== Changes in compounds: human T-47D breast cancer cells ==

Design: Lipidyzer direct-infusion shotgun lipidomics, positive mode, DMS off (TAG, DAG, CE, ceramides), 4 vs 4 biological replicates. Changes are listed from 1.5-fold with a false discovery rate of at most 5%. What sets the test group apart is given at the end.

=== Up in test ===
CE 22:4: 6.1×, 4/4 agree, q=4e-10; CE 20:3: 4.9×, 4/4 agree, q=9e-10; Hex2Cer 16:0: 4.7×, 4/4 agree, q=2e-11; Hex2Cer 24:0: 4.2×, 4/4 agree, q=1e-11; CE 22:5: 4.2×, 4/4 agree, q=8e-09; TG 20:4_36:0: 3.9×, 4/4 agree, q=5e-07; TG 20:4_34:0: 3.7×, 4/4 agree, q=9e-09; CE 20:2: 3.6×, 4/4 agree, q=1e-08; CE 20:5: 3.5×, 4/4 agree, q=3e-08; CE 18:0: 3.5×, 4/4 agree, q=3e-09; CE 15:0: 3.5×, 4/4 agree, q=5e-10; Hex2Cer 24:1: 3.4×, 4/4 agree, q=4e-11; TG 20:3_34:0: 3.3×, 4/4 agree, q=3e-08; TG 18:0_38:4: 3.2×, 4/4 agree, q=2e-07; TG 20:4_32:0: 3.2×, 4/4 agree, q=7e-09; TG 22:4_32:0: 3.1×, 4/4 agree, q=3e-08; TG 16:0_38:5: 3.1×, 4/4 agree, q=3e-08; TG 22:4_34:0: 3.1×, 4/4 agree, q=3e-08; TG 20:3_32:0: 3.1×, 4/4 agree, q=2e-08; TG 20:4_33:0: 3×, 4/4 agree, q=2e-07; TG 22:5_32:0: 2.9×, 4/4 agree, q=7e-08; TG 22:5_34:0: 2.8×, 4/4 agree, q=2e-07; TG 16:0_38:4: 2.8×, 4/4 agree, q=1e-07; CE 16:0: 2.6×, 4/4 agree, q=2e-08; TG 20:4_31:0: 2.6×, 4/4 agree, q=1e-05.
CE 18:1: 2.6×, 4/4 agree, q=3e-08; TG 20:5_34:0: 2.6×, 4/4 agree, q=0.0005; TG 17:0_36:4: 2.6×, 4/4 agree, q=2e-05; TG 20:4_36:1: 2.5×, 4/4 agree, q=8e-07; TG 20:4_36:3: 2.5×, 4/4 agree, q=0.001; TG 22:6_32:0: 2.5×, 4/4 agree, q=3e-06; TG 20:5_32:0: 2.5×, 4/4 agree, q=2e-07; TG 20:3_30:0: 2.4×, 4/4 agree, q=2e-06; HexCer 18:1;O2/20:0: 2.3×, 4/4 agree, q=1e-09; TG 20:4_34:1: 2.3×, 4/4 agree, q=8e-07; TG 16:0_36:4: 2.3×, 4/4 agree, q=8e-08; CE 14:0: 2.3×, 4/4 agree, q=2e-08; TG 22:6_34:0: 2.3×, 4/4 agree, q=4e-06; TG 20:4_36:2: 2.3×, 4/4 agree, q=1e-05; TG 20:3_36:1: 2.2×, 4/4 agree, q=7e-06; TG 22:4_34:1: 2.2×, 4/4 agree, q=3e-06; TG 22:5_34:1: 2.2×, 4/4 agree, q=4e-06; TG 20:4_35:1: 2.2×, 4/4 agree, q=4e-06; TG 20:4_34:2: 2.1×, 4/4 agree, q=8e-06; TG 20:4_33:1: 2.1×, 4/4 agree, q=7e-06; TG 18:1_38:4: 2.1×, 4/4 agree, q=5e-06; CE 20:0: 2.1×, 4/4 agree, q=7e-06; HexCer 18:1;O2/16:0: 2.1×, 4/4 agree, q=9e-10; TG 20:3_34:1: 2.1×, 4/4 agree, q=3e-06; TG 20:3_32:1: 2×, 4/4 agree, q=4e-06.
TG 20:4_30:0: 2×, 4/4 agree, q=0.0002; TG 22:4_30:0: 2×, 4/4 agree, q=5e-06; TG 16:0_40:6: 2×, 4/4 agree, q=1e-05; TG 22:5_30:0: 2×, 4/4 agree, q=4e-06; TG 18:0_38:5: 2×, 4/4 agree, q=4e-05; TG 16:0_37:4: 2×, 4/4 agree, q=0.0001; TG 14:0_38:5: 1.9×, 4/4 agree, q=3e-05; TG 20:4_32:1: 1.9×, 4/4 agree, q=4e-05; TG 20:3_36:3: 1.9×, 4/4 agree, q=0.002; TG 16:1_38:5: 1.9×, 4/4 agree, q=2e-05; HexCer with a 22:0 acyl chain: 1.9×, 4/4 agree, q=8e-09; DG 20:0_20:0: 1.9×, 4/4 agree, q=4e-06; TG 20:3_34:2: 1.9×, 4/4 agree, q=0.0002; CE 16:1: 1.8×, 4/4 agree, q=5e-07; TG 16:1_38:4: 1.8×, 4/4 agree, q=0.0005; HexCer with a 24:0 acyl chain: 1.8×, 4/4 agree, q=4e-09; TG 18:2_38:3: 1.8×, 4/4 agree, q=0.003; TG 22:6_30:0: 1.8×, 4/4 agree, q=4e-05; TG 22:5_32:1: 1.8×, 4/4 agree, q=0.0002; TG 18:1_38:5: 1.8×, 4/4 agree, q=6e-05; TG 22:4_34:2: 1.8×, 4/4 agree, q=0.0009; CE 14:1: 1.7×, 4/4 agree, q=0.002; Cer 18:1;O2/20:0: 1.7×, 4/4 agree, q=1e-05; TG 22:5_38:6: 1.7×, 4/4 agree, q=0.002; TG 14:0_38:4: 1.7×, 4/4 agree, q=3e-05.
TG 22:4_36:2: 1.7×, 4/4 agree, q=0.0006; TG 22:4_32:1: 1.7×, 4/4 agree, q=0.0001; TG 20:5_34:1: 1.7×, 4/4 agree, q=0.0005; TG 22:6_34:1: 1.7×, 4/4 agree, q=0.0002; DG 18:0_22:6: 1.6×, 4/4 agree, q=1e-05; CE 20:4: 1.6×, 4/4 agree, q=1e-05; TG 16:0_40:5: 1.6×, 4/4 agree, q=0.0002; TG 22:5_36:1: 1.6×, 4/4 agree, q=0.004; CE 20:1: 1.6×, 4/4 agree, q=1e-05; TG 18:0_36:3: 1.6×, 4/4 agree, q=0.0002; CE 22:6: 1.6×, 4/4 agree, q=0.0002; TG 18:2_38:4: 1.6×, 4/4 agree, q=0.001; CE 22:2: 1.6×, 4/4 agree, q=0.001; TG 18:2_36:3: 1.6×, 4/4 agree, q=0.008; DG 16:0_20:3: 1.6×, 4/4 agree, q=1e-05; TG 22:5_36:2: 1.6×, 4/4 agree, q=0.004; Cer 18:1;O2/22:0: 1.6×, 4/4 agree, q=5e-07; TG 14:0_36:4: 1.5×, 4/4 agree, q=0.001; TG 22:5_34:2: 1.5×, 4/4 agree, q=0.005; TG 18:2_38:5: 1.5×, 4/4 agree, q=0.0009; TG 18:0_38:3: 1.5×, 4/4 agree, q=0.002.

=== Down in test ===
TG 18:1_40:2: 6.4×, 4/4 agree, q=2e-11; TG 18:1_40:1: 6.2×, 4/4 agree, q=1e-11; TG 16:0_40:2: 6.2×, 4/4 agree, q=1e-11; TG 16:1_38:2: 5.8×, 4/4 agree, q=2e-11; DG 18:1_20:1: 5.7×, 4/4 agree, q=2e-11; TG 20:1_36:2: 5.6×, 4/4 agree, q=7e-11; TG 20:1_36:1: 5.6×, 4/4 agree, q=2e-11; TG 18:1_38:2: 5.3×, 4/4 agree, q=8e-11; TG 20:1_32:1: 5.3×, 4/4 agree, q=1e-11; TG 14:0_38:2: 5.2×, 4/4 agree, q=6e-11; TG 20:1_34:2: 5.1×, 4/4 agree, q=2e-11; TG 20:1_34:1: 5×, 4/4 agree, q=1e-11; TG 16:0_40:1: 4.8×, 4/4 agree, q=2e-11; TG 20:1_32:2: 4.7×, 4/4 agree, q=1e-09; TG 16:0_38:2: 4.5×, 4/4 agree, q=2e-11; TG 20:1_30:0: 4.5×, 4/4 agree, q=2e-11; TG 12:0_36:2: 4.1×, 4/4 agree, q=8e-09.
TG 18:1_30:1: 3.8×, 4/4 agree, q=8e-11; TG 16:0_38:1: 3.8×, 4/4 agree, q=3e-11; TG 20:1_32:0: 3.7×, 4/4 agree, q=1e-11; TG 18:1_38:0: 3.7×, 4/4 agree, q=1e-10; TG 20:0_36:2: 3.7×, 4/4 agree, q=3e-09; TG 12:0_36:1: 3.6×, 4/4 agree, q=1e-07; TG 18:1_37:2: 3.5×, 4/4 agree, q=3e-09; TG 16:1_36:2: 3.4×, 4/4 agree, q=2e-10; TG 20:1_34:0: 3.4×, 4/4 agree, q=4e-11; TG 14:1_34:1: 3.3×, 4/4 agree, q=8e-09; TG 16:1_30:1: 3.3×, 4/4 agree, q=7e-10; TG 18:0_38:2: 3.3×, 4/4 agree, q=3e-10; TG 18:1_36:2: 3.3×, 4/4 agree, q=8e-10; TG 18:1_36:1: 3.3×, 4/4 agree, q=3e-10; TG 16:1_36:1: 3.2×, 4/4 agree, q=1e-10; TG 16:0_39:1: 3.1×, 4/4 agree, q=7e-10; TG 12:0_34:2: 3.1×, 4/4 agree, q=2e-07.
TG 16:0_37:2: 3.1×, 4/4 agree, q=6e-10; TG 20:0_34:2: 3.1×, 4/4 agree, q=1e-08; TG 18:1_32:2: 3.1×, 4/4 agree, q=5e-10; TG 16:1_34:2: 3×, 4/4 agree, q=1e-10; TG 16:0_40:8: 3×, 4/4 agree, q=8e-10; TG 14:0_36:2: 3×, 4/4 agree, q=1e-10; TG 16:1_32:1: 3×, 4/4 agree, q=6e-10; TG 16:1_35:2: 3×, 4/4 agree, q=2e-09; TG 18:1_32:1: 3×, 4/4 agree, q=6e-11; TG 14:1_36:2: 3×, 4/4 agree, q=2e-08; TG 20:0_32:1: 3×, 4/4 agree, q=1e-09; DG 14:0_14:0: 3×, 4/4 agree, q=2e-05; TG 18:1_34:2: 3×, 4/4 agree, q=2e-10; TG 20:0_34:1: 3×, 4/4 agree, q=2e-10; TG 14:0_36:1: 3×, 4/4 agree, q=1e-10; TG 14:1_32:1: 2.9×, 4/4 agree, q=2e-07; DG 16:1_18:1: 2.9×, 4/4 agree, q=6e-09.
DG 18:1_18:1: 2.9×, 4/4 agree, q=1e-09; TG 12:0_32:1: 2.9×, 4/4 agree, q=8e-08; TG 16:1_32:2: 2.8×, 4/4 agree, q=5e-07; TG 16:1_34:1: 2.8×, 4/4 agree, q=7e-11; TG 12:0_34:1: 2.8×, 4/4 agree, q=2e-09; TG 16:0_42:7: 2.8×, 4/4 agree, q=3e-09; DG 14:0_16:0: 2.8×, 4/4 agree, q=2e-10; TG 18:1_34:1: 2.8×, 4/4 agree, q=3e-10; DG 16:0_18:1: 2.7×, 4/4 agree, q=2e-10; TG 16:0_37:1: 2.7×, 4/4 agree, q=2e-09; TG 16:0_38:0: 2.7×, 4/4 agree, q=3e-10; TG 16:1_35:1: 2.7×, 4/4 agree, q=3e-09; TG 18:1_30:2: 2.7×, 4/4 agree, q=2e-07; TG 14:0_30:1: 2.7×, 4/4 agree, q=1e-07; TG 14:0_35:2: 2.6×, 4/4 agree, q=4e-08; TG 14:0_34:2: 2.6×, 4/4 agree, q=9e-10; TG 18:1_35:1: 2.6×, 4/4 agree, q=6e-10.
DG 14:0_16:1: 2.6×, 4/4 agree, q=3e-08; TG 16:0_36:2: 2.6×, 4/4 agree, q=5e-10; DG 16:0_16:1: 2.6×, 4/4 agree, q=1e-10; DG 16:0_16:0: 2.6×, 4/4 agree, q=9e-10; TG 16:0_30:1: 2.6×, 4/4 agree, q=8e-10; TG 18:1_31:1: 2.6×, 4/4 agree, q=6e-08; TG 18:1_28:0: 2.5×, 4/4 agree, q=6e-09; TG 18:1_33:1: 2.5×, 4/4 agree, q=9e-10; TG 16:0_40:3: 2.5×, 4/4 agree, q=2e-07; DG 14:0_18:1: 2.5×, 4/4 agree, q=1e-09; TG 14:0_32:2: 2.4×, 4/4 agree, q=7e-07; TG 16:0_32:2: 2.4×, 4/4 agree, q=9e-10; TG 16:1_36:0: 2.4×, 4/4 agree, q=5e-09; TG 18:0_30:1: 2.4×, 4/4 agree, q=3e-08; TG 16:1_28:0: 2.4×, 4/4 agree, q=2e-07; TG 14:0_32:1: 2.3×, 4/4 agree, q=7e-09; TG 14:0_34:1: 2.3×, 4/4 agree, q=7e-10.
TG 16:1_30:0: 2.3×, 4/4 agree, q=3e-09; DG 18:1_20:2: 2.3×, 4/4 agree, q=8e-06; TG 18:1_30:0: 2.3×, 4/4 agree, q=7e-10; TG 17:0_36:2: 2.3×, 4/4 agree, q=3e-09; TG 16:0_35:2: 2.3×, 4/4 agree, q=3e-09; TG 16:0_34:2: 2.3×, 4/4 agree, q=3e-10; TG 14:1_34:2: 2.3×, 4/4 agree, q=6e-07; TG 16:1_33:1: 2.3×, 4/4 agree, q=1e-07; TG 18:1_36:0: 2.3×, 4/4 agree, q=4e-09; TG 14:1_32:0: 2.3×, 4/4 agree, q=2e-07; TG 16:0_36:1: 2.3×, 4/4 agree, q=1e-09; TG 14:0_35:1: 2.2×, 4/4 agree, q=2e-08; DG 16:1_18:0: 2.2×, 4/4 agree, q=7e-08; TG 12:0_34:0: 2.2×, 4/4 agree, q=2e-07; TG 14:1_36:1: 2.2×, 4/4 agree, q=1e-06; TG 18:2_38:2: 2.2×, 4/4 agree, q=1e-06; TG 14:0_36:0: 2.2×, 4/4 agree, q=2e-08.
TG 17:0_32:2: 2.1×, 4/4 agree, q=2e-06; TG 12:0_30:0: 2.1×, 4/4 agree, q=1e-05; TG 20:0_32:2: 2.1×, 4/4 agree, q=1e-05; TG 18:0_36:2: 2.1×, 4/4 agree, q=7e-08; TG 16:0_32:1: 2.1×, 4/4 agree, q=8e-10; TG 15:0_36:2: 2.1×, 4/4 agree, q=1e-07; TG 16:0_30:2: 2.1×, 4/4 agree, q=4e-06; TG 17:0_30:1: 2.1×, 4/4 agree, q=5e-07; TG 16:0_42:6: 2.1×, 4/4 agree, q=3e-06; DG 16:1_16:1: 2.1×, 3/3 agree, q=2e-07; TG 14:1_34:0: 2×, 4/4 agree, q=3e-06; DG 16:0_18:0: 2×, 4/4 agree, q=1e-08; TG 20:2_36:1: 2×, 4/4 agree, q=4e-06; TG 15:0_30:1: 2×, 4/4 agree, q=6e-05; TG 18:0_36:1: 2×, 4/4 agree, q=4e-08; TG 18:0_32:2: 2×, 4/4 agree, q=8e-07; TG 20:0_32:0: 2×, 4/4 agree, q=2e-08.
TG 16:0_33:2: 1.9×, 4/4 agree, q=1e-07; TG 14:0_33:1: 1.9×, 4/4 agree, q=2e-06; TG 16:0_34:1: 1.9×, 4/4 agree, q=1e-09; TG 20:2_32:1: 1.9×, 4/4 agree, q=4e-06; TG 18:1_32:0: 1.9×, 4/4 agree, q=1e-09; TG 17:0_36:1: 1.9×, 4/4 agree, q=4e-08; TG 15:0_36:1: 1.9×, 4/4 agree, q=3e-07; TG 12:0_32:0: 1.9×, 4/4 agree, q=4e-06; TG 16:0_28:1: 1.9×, 4/4 agree, q=3e-06; TG 14:1_30:0: 1.9×, 4/4 agree, q=0.0001; TG 18:1_28:1: 1.9×, 4/4 agree, q=6e-06; TG 20:1_34:3: 1.9×, 2/2 agree, q=0.0004; TG 18:1_29:1: 1.9×, 4/4 agree, q=1e-05; TG 16:1_32:0: 1.9×, 4/4 agree, q=4e-09; TG 16:1_28:1: 1.8×, 4/4 agree, q=6e-05; TG 17:0_34:2: 1.8×, 4/4 agree, q=3e-07; TG 16:1_34:0: 1.8×, 4/4 agree, q=9e-09.
TG 18:1_34:0: 1.8×, 4/4 agree, q=4e-08; TG 18:2_33:3: 1.8×, 4/4 agree, q=0.006; TG 18:0_34:2: 1.8×, 4/4 agree, q=3e-07; TG 16:1_31:1: 1.8×, 4/4 agree, q=6e-05; Cer 18:1;O2/26:1: 1.8×, 4/4 agree, q=1e-05; TG 16:0_35:1: 1.8×, 4/4 agree, q=1e-08; TG 15:0_34:2: 1.8×, 4/4 agree, q=3e-06; TG 18:1_29:0: 1.8×, 4/4 agree, q=1e-06; TG 20:2_36:2: 1.8×, 4/4 agree, q=7e-05; TG 18:0_32:1: 1.8×, 4/4 agree, q=7e-09; TG 16:1_36:7: 1.8×, 4/4 agree, q=3e-06; TG 15:0_32:1: 1.8×, 4/4 agree, q=9e-06; TG 20:2_34:1: 1.8×, 4/4 agree, q=1e-06; DG 15:0_18:1: 1.8×, 4/4 agree, q=1e-06; TG 16:1_33:2: 1.7×, 4/4 agree, q=0.002; TG 20:1_36:3: 1.7×, 4/4 agree, q=3e-05; TG 18:1_31:0: 1.7×, 4/4 agree, q=2e-07.
TG 18:2_38:1: 1.7×, 4/4 agree, q=0.0002; TG 16:0_28:0: 1.7×, 4/4 agree, q=7e-07; TG 14:0_30:0: 1.7×, 4/4 agree, q=1e-06; TG 18:2_37:1: 1.7×, 4/4 agree, q=0.005; TG 18:0_28:0: 1.7×, 4/4 agree, q=3e-05; TG 17:0_32:1: 1.7×, 4/4 agree, q=5e-07; TG 18:0_34:1: 1.7×, 4/4 agree, q=1e-07; TG 18:0_28:1: 1.7×, 4/4 agree, q=0.0004; TG 16:0_33:1: 1.7×, 4/4 agree, q=2e-07; TG 16:0_31:1: 1.7×, 4/4 agree, q=5e-06; TG 15:0_32:2: 1.6×, 2/2 agree, q=0.004; TG 15:0_34:1: 1.6×, 4/4 agree, q=2e-07; TG 18:1_33:0: 1.6×, 4/4 agree, q=1e-07; TG 17:0_34:1: 1.6×, 4/4 agree, q=2e-07; TG 20:2_34:2: 1.6×, 4/4 agree, q=0.0002; TG 16:0_36:0: 1.6×, 4/4 agree, q=2e-07; TG 14:0_34:0: 1.6×, 4/4 agree, q=4e-07.
TG 18:0_35:1: 1.6×, 4/4 agree, q=2e-06; TG 18:2_34:2: 1.5×, 4/4 agree, q=0.0007; TG 18:2_36:2: 1.5×, 4/4 agree, q=0.0002; TG 16:0_37:0: 1.5×, 4/4 agree, q=7e-05; DG 14:1_16:0: 1.5×, 4/4 agree, q=0.0001; TG 14:0_32:0: 1.5×, 4/4 agree, q=1e-06.

The two groups: giredestrant plus palbociclib (7 days) vs DMSO. T-47D is a human estrogen receptor-positive breast cancer cell line. Cells received 1 nM giredestrant, an oral selective estrogen receptor degrader, together with 200 nM of the CDK4/6 inhibitor palbociclib, or DMSO vehicle, for 7 days with one passage in between. Lipids were measured by direct-infusion shotgun lipidomics covering triacylglycerols, diacylglycerols, cholesteryl esters and ceramide-based sphingolipids. The combination is studied because it may leave cells more vulnerable to ferroptosis, a form of cell death driven by peroxidation of polyunsaturated lipids.

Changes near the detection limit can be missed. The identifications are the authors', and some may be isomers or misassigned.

Triacylglycerols containing polyunsaturated chains such as 20:3, 20:4, 22:4 and 22:5 rise together with cholesteryl esters and lactosylceramides (Hex2Cer). The steepest falls, around five- to six-fold, are in triacylglycerols carrying monounsaturated chains such as 18:1 and 20:1 with long, mostly mono- or di-unsaturated remainders. Each triacylglycerol is named by one identified fatty acid plus the summed composition of the other two.